gltI Glutamate-aspartate periplasmic-binding protein, Acinetobacter baumannii [D0C807]

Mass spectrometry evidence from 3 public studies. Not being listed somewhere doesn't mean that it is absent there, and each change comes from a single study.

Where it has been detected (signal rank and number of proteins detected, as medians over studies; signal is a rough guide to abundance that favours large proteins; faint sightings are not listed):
* cultured cells [rank 380 of 1800 (3 studies, 300 to 430)]

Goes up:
* Acinetobacter baumannii ATCC 19606 cells; xanthocillin X-resistant mutants vs wild type: 1.5× (n=4)

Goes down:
* whole-cell lysates of Acinetobacter baumannii AB5075 grown in LB; surA skp degP triple knockout vs wild type: 2× (n=3)